== MRPS16 (Small ribosomal subunit protein bS16m) in Homo sapiens (entries 1 to 206 of 618) ==

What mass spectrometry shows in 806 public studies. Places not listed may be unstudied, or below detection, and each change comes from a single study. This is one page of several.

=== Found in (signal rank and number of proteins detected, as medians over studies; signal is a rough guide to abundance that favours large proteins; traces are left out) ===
  PEO1 cells	rank 840 of 6300 (1 study)
  NCI-H23 cells	rank 840 of 6100 (2 studies, 500 to 1200)
  OV231 cells	rank 950 of 7200 (1 study)
  cancer cell lines	rank 1000 of 7300 (1 study)
  NCI-H660 cells	rank 1200 of 9500 (1 study)
  QBI-293 cells	rank 1000 of 7000 (1 study)
  LS1034 cells	rank 1200 of 7900 (1 study)
  LNCaP AI cells	rank 1200 of 6700 (1 study)
  KM12SM cells	rank 1200 of 6700 (1 study)
  KM12C cells	rank 1200 of 6800 (1 study)
  BE(2)-C cells	rank 1300 of 7400 (1 study)
  KCNR cells	rank 1400 of 8700 (1 study)
  VL-17A cells	rank 1200 of 6100 (1 study)
  rectal cancer	rank 990 of 4000 (1 study)
  LNCaP cells	rank 1200 of 6000 (7 studies, 930 to 2200)
  H1299 cells	rank 1400 of 7300 (3 studies, 1200 to 1400)
  SEM cells	rank 1500 of 8100 (1 study)
  colon organoids	rank 1500 of 7500 (1 study)
  MAST109 cells	rank 1600 of 8700 (1 study)
  prostate cancer cells	rank 1500 of 7100 (3 studies, 640 to 2100)
  Mast97 cells	rank 1600 of 8700 (1 study)
  LPS141 cells	rank 1400 of 6600 (1 study)
  N/TERT-1 keratinocytes	rank 1500 of 6900 (1 study)
  IMR-90 cells	rank 1500 of 7500 (1 study)
  SW480 cells	rank 1500 of 7400 (6 studies, 1200 to 4000)
  lymphoma cell lines	rank 1700 of 9100 (1 study)
  OVCAR-3 cells	rank 1700 of 8700 (2 studies, 1200 to 2100)
  A431 cells	rank 1600 of 7900 (3 studies, 920 to 2300)
  Panc-1 cells	rank 1600 of 7200 (4 studies, 1100 to 3600)
  teratoma	rank 1100 of 3400 (1 study)
  stem cell-derived islets	rank 1300 of 4700 (1 study)
  prostate cancer organoids	rank 1600 of 7100 (1 study)
  Ewing sarcoma cells	rank 1600 of 7300 (1 study)
  SW620 cells	rank 1500 of 6500 (5 studies, 1200 to 3700)
  143B cells	rank 1300 of 4500 (1 study)
  BeWo b30 cells	rank 1200 of 4000 (1 study)
  colon goblet cells	rank 1600 of 6800 (1 study)
  T24 cells	rank 1500 of 6400 (2 studies, 1400 to 1700)
  myocardium	rank 1000 of 2800 (1 study)
  SCaBER cells	rank 1400 of 5400 (1 study)
  occipital artery	rank 1300 of 4200 (1 study)
  SW1463 cells	rank 1800 of 8600 (1 study)
  PLB-985 cells	rank 1500 of 5900 (1 study)
  induced hepatocytes	rank 1600 of 5900 (1 study)
  HGEK-16 gingival keratinocytes (Homo sapiens with Aggregatibacter actinomycetemcomitans)	rank 1200 of 3300 (1 study)
  HL-60 cells	rank 1400 of 4800 (2 studies, 1200 to 1700)
  OE33 cells	rank 1500 of 5500 (1 study)
  BT-474 cells	rank 1900 of 8000 (2 studies, 1700 to 2100)
  MelJuSo cells	rank 1500 of 5000 (2 studies, 990 to 2000)
  EA.hy926 cells	rank 1900 of 7900 (2 studies, 1500 to 2300)
  endothelial colony forming cells	rank 1900 of 8300 (1 study)
  SK-MEL-2 cells	rank 1700 of 6600 (1 study)
  mobilized peripheral blood CD34+ cells	rank 1900 of 8300 (1 study)
  KM12 cells	rank 1600 of 5500 (2 studies, 1500 to 1700)
  HFF-1 cells	rank 1700 of 6500 (2 studies, 1300 to 2100)
  UM-UC-3 cells	rank 1400 of 4100 (2 studies, 1200 to 1600)
  temporal artery	rank 1400 of 4200 (1 study)
  HGEK-16 gingival keratinocytes (Homo sapiens with Aggregatibacter aphrophilus)	rank 1300 of 3300 (1 study)
  brain endothelial cells	rank 2000 of 8500 (1 study)
  heart	rank 1500 of 4300 (2 studies, 1100 to 1800)
  heart left ventricle	rank 1800 of 6800 (2 studies, 1400 to 2300)
  HT-29 cells	rank 1900 of 7100 (6 studies, 460 to 4700)
  CD4+ CAR-T cells	rank 1600 of 5100 (1 study)
  NCI-H1975 cells	rank 2000 of 7900 (1 study)
  leukemic stem/progenitor cells	rank 2000 of 7800 (1 study)
  lung endothelial cells	rank 2100 of 8500 (1 study)
  MOLM-13 cells	rank 1600 of 4800 (4 studies, 940 to 2500)
  NBL-S cells	rank 1400 of 3900 (1 study)
  A2780 cells	rank 1900 of 7300 (3 studies, 1300 to 3800)
  BLM cells	rank 2000 of 7700 (1 study)
  DU145 cells	rank 1800 of 6200 (2 studies, 1600 to 1900)
  LS174T cells	rank 1600 of 4700 (2 studies, 1300 to 1800)
  MDA-MB-415 cells	rank 1500 of 4000 (1 study)
  NIH:OVCAR-3 cells	rank 1600 of 4900 (1 study)
  HepG2 cells	rank 1800 of 6000 (20 studies, middle half 1300 to 2000)
  ES-2 cells	rank 1600 of 4800 (1 study)
  kidney endothelial cells	rank 2200 of 8500 (1 study)
  IGROV1 cells	rank 1700 of 5200 (1 study)
  HGEK-16 gingival keratinocytes	rank 1300 of 3100 (1 study)
  iPSC-derived cardiomyocytes	rank 1800 of 6000 (7 studies, 1100 to 3700)
  Huh7 cells (Homo sapiens with MERS coronavirus)	rank 2000 of 6900 (1 study)
  Kasumi-1 cells	rank 1700 of 5200 (2 studies, 1200 to 2300)
  MCF-7 cells	rank 1900 of 6400 (21 studies, middle half 1600 to 2600)
  JSQ-3 cells	rank 1400 of 3300 (1 study)
  HaCaT cells	rank 1900 of 6600 (5 studies, 1200 to 3100)
  soleus muscle	rank 1400 of 3600 (1 study)
  cardiac organoids	rank 1700 of 5200 (2 studies, 1200 to 2200)
  AMO-1 cells	rank 1500 of 3900 (2 studies, 1300 to 1800)
  trophectoderm-like cells	rank 2300 of 8600 (1 study)
  SK-MEL-147 cells	rank 2200 of 8000 (1 study)
  SH-SY5Y cells	rank 2100 of 7500 (13 studies, middle half 1600 to 2400)
  MCF10A cells	rank 2000 of 6800 (6 studies, 910 to 2900)
  RD cells	rank 2100 of 7700 (2 studies, 2000 to 2300)
  transplanted colon organoids	rank 1700 of 4700 (1 study)
  sensorimotor cortex	rank 1400 of 3200 (1 study)
  MEG-01 cells	rank 2100 of 7300 (2 studies, 1400 to 2700)
  HEK293 Flp-In cells	rank 2300 of 8400 (1 study)
  MV4-11 cells	rank 2000 of 6700 (5 studies, 560 to 2400)
  Huh7 cells	rank 2100 of 7400 (8 studies, middle half 1800 to 2400)
  MD55A3 cells	rank 2200 of 7700 (1 study)
  glioma stem cells	rank 2100 of 7000 (3 studies, 1900 to 2600)
  OVSAHO cells	rank 1700 of 5000 (1 study)
  KYSE-270 cells	rank 2200 of 8300 (1 study)
  A549-ACE2 cells (Homo sapiens with Severe acute respiratory syndrome-related coronavirus)	rank 1900 of 5700 (1 study)
  T47D cells	rank 1500 of 3600 (5 studies, 1100 to 3000)
  melanoma	rank 2100 of 7300 (3 studies, 2000 to 4000)
  middle temporal gyrus	rank 1400 of 3200 (1 study)
  breast tumor	rank 1900 of 5700 (2 studies, 780 to 3000)
  SQ20B cells	rank 1400 of 3200 (1 study)
  colorectal tumor	rank 2200 of 8000 (2 studies, 1600 to 2900)
  LP-1 cells	rank 2300 of 8100 (1 study)
  HAP1 cells	rank 2100 of 7100 (10 studies, middle half 1800 to 2900)
  H441 cells	rank 2200 of 7600 (3 studies, 1800 to 2400)
  U2OS cells	rank 1900 of 5900 (16 studies, middle half 1600 to 2800)
  hESC-derived organoids	rank 2100 of 7200 (1 study)
  iPSC-derived midbrain dopaminergic neurons	rank 2100 of 6800 (2 studies, 1200 to 2900)
  CuFi-5 cells	rank 1500 of 3700 (1 study)
  left ventricle	rank 1700 of 4700 (4 studies, 1700 to 2400)
  A549 cells	rank 2100 of 6500 (23 studies, middle half 1400 to 2900)
  JHOC-5 cells	rank 2100 of 6900 (2 studies, 1600 to 2700)
  A549 cells (Homo sapiens with Human adenovirus C serotype 5)	rank 1900 of 5600 (1 study)
  induced neurons	rank 2300 of 7600 (3 studies, 1700 to 3100)
  AGS cells	rank 1900 of 5300 (3 studies, 1900 to 4900)
  EBC-1 cells	rank 1800 of 5000 (2 studies, 1800 to 1900)
  HGEK-16 gingival keratinocytes (Homo sapiens with Aggregatibacter aphrophilus with Aggregatibacter actinomycetemcomitans)	rank 1500 of 3300 (1 study)
  pericytes	rank 2100 of 6500 (1 study)
  right atrium	rank 1900 of 5200 (2 studies, 1800 to 2000)
  ME-1 cells	rank 2000 of 5800 (1 study)
  RH36 cells	rank 1700 of 4300 (1 study)
  pericytes (Homo sapiens with Severe acute respiratory syndrome coronavirus 2)	rank 2100 of 6500 (1 study)
  cardiac endothelial cells	rank 2400 of 8400 (1 study)
  Calu-3 cells	rank 2300 of 7400 (2 studies, 1800 to 2800)
  ChiPS4 cells	rank 1600 of 3900 (1 study)
  embryonic stem cells	rank 2200 of 7200 (5 studies, 1500 to 4200)
  iPSC-derived microglia	rank 2100 of 6500 (3 studies, 1900 to 2200)
  NCI-H2030 cells	rank 2000 of 5600 (2 studies)
  HEK293 cells	rank 2100 of 6400 (37 studies, middle half 1700 to 2400)
  differentiated neural progenitor cells	rank 2100 of 5900 (1 study)
  MIA PaCa-2 cells	rank 2100 of 6100 (6 studies, 1300 to 3900)
  low-grade serous ovarian carcinoma cell lines	rank 2000 of 5500 (1 study)
  HepaRG cells	rank 1200 of 2000 (2 studies)
  LS180 cells	rank 2800 of 11000 (1 study)
  liver endothelial cells	rank 2500 of 8400 (1 study)
  HEK293T cells	rank 2000 of 5600 (30 studies, middle half 1500 to 2300)
  HSC-6 cells	rank 1600 of 3200 (1 study)
  CHLA-266 cells	rank 1400 of 2700 (1 study)
  CD4+ T cells	rank 2400 of 7700 (2 studies, 1000 to 3800)
  K562 cells	rank 2100 of 5900 (21 studies, middle half 1700 to 2500)
  pericytes (Homo sapiens with Human immunodeficiency virus 1 with Severe acute respiratory syndrome coronavirus 2)	rank 2200 of 6500 (1 study)
  bladder cancer cell lines	rank 1900 of 4900 (1 study)
  limbal epithelial stem cells	rank 1800 of 4100 (1 study)
  Caco-2 cells	rank 2300 of 6800 (3 studies, 2000 to 4400)
  HMy2.C1R cells	rank 2400 of 7700 (1 study)
  22Rv1 cells	rank 2100 of 5600 (6 studies, 870 to 2800)
  pancreatic cancer cells	rank 2200 of 6300 (3 studies, 1300 to 3700)
  SCC61 cells	rank 1600 of 3300 (1 study)
  KURAMOCHI cells	rank 2000 of 5100 (1 study)
  valve interstitial cells	rank 2400 of 7600 (1 study)
  Jurkat cells	rank 2200 of 6500 (11 studies, middle half 2100 to 2400)
  T cells	rank 1900 of 4800 (4 studies, 1800 to 3000)
  RPTEC/TERT1 cells	rank 1800 of 4000 (1 study)
  HCT116 cells	rank 2100 of 5900 (26 studies, middle half 1700 to 2800)
  BT40 cells	rank 1900 of 4600 (1 study)
  proximal tubular epithelial cells	rank 2200 of 6400 (1 study)
  KG-1 cells	rank 2200 of 6000 (1 study)
  SD-1 cells	rank 2100 of 5700 (1 study)
  skin organoid epidermis	rank 2400 of 7100 (1 study)
  SK-BR-3 cells	rank 1900 of 4500 (2 studies, 1500 to 2300)
  amniotic fluid cells	rank 1500 of 2700 (1 study)
  Ramos cells	rank 1900 of 4500 (5 studies, 1300 to 2900)
  colorectal adenoma	rank 2100 of 5200 (2 studies, 2000 to 2200)
  aortic endothelial cells	rank 2300 of 6100 (2 studies, 2000 to 2500)
  NCI-H292 cells	rank 2200 of 6000 (1 study)
  osteosarcoma cells	rank 2400 of 7100 (1 study)
  Huh7 xenograft tumor (Homo sapiens with Mus musculus)	rank 1900 of 4400 (1 study)
  medulloblastoma	rank 2600 of 8200 (1 study)
  iPSC-derived cardiac cells	rank 2400 of 6800 (1 study)
  left atrium	rank 2100 of 5300 (1 study)
  AML cells	rank 2300 of 6000 (3 studies, 1500 to 3200)
  U251 cells	rank 2400 of 6600 (2 studies, 2000 to 2800)
  OCI-AML3 cells	rank 1900 of 4300 (3 studies, 1600 to 2900)
  medulloblastoma tumor	rank 2700 of 8300 (1 study)
  MM.1S cells	rank 2200 of 5600 (8 studies, middle half 1700 to 2600)
  Merkel cell carcinoma xenograft tumor (Homo sapiens with Mus musculus)	rank 3100 of 11000 (1 study)
  skin tumor	rank 2400 of 6500 (1 study)
  SiHa cells (Homo sapiens with Human papillomavirus type 16)	rank 1900 of 3900 (1 study)
  HUVEC	rank 2400 of 6500 (5 studies, 1100 to 3000)
  WM239A cells	rank 2500 of 7200 (1 study)
  GSC456 glioblastoma stem cells	rank 2500 of 7000 (1 study)
  A375 cells	rank 2300 of 6000 (10 studies, middle half 1700 to 2600)
  blood outgrowth endothelial cells	rank 2700 of 8300 (1 study)
  PC-3 cells	rank 2400 of 6600 (8 studies, middle half 1700 to 2800)
  OCI-AML2 cells	rank 2200 of 5200 (2 studies, 1700 to 2600)
  gastric cancer cell lines	rank 2600 of 7500 (1 study)
  left ventricle myocardium	rank 1600 of 2800 (1 study)
  OV81.2 cells	rank 2600 of 7200 (1 study)
  kidney	rank 1800 of 3700 (2 studies, 1700 to 2000)
  RPE1 cells	rank 2100 of 4600 (3 studies, 1800 to 2200)
  diffuse intrinsic pontine glioma cells	rank 1800 of 3300 (1 study)
  induced pluripotent stem cells	rank 2700 of 7700 (10 studies, middle half 1700 to 3300)
  VCaP cells	rank 2400 of 6300 (2 studies, 1800 to 3000)
  AC16 cells	rank 2400 of 6500 (2 studies, 2300 to 2600)
  RPMI-8226 cells	rank 2400 of 6200 (2 studies, 2300 to 2500)
  interventricular septum	rank 2300 of 5400 (1 study)
  SK-N-BE(2) cells	rank 2500 of 6600 (2 studies, 1900 to 3100)
  SIG-M5 cells	rank 2300 of 5800 (1 study)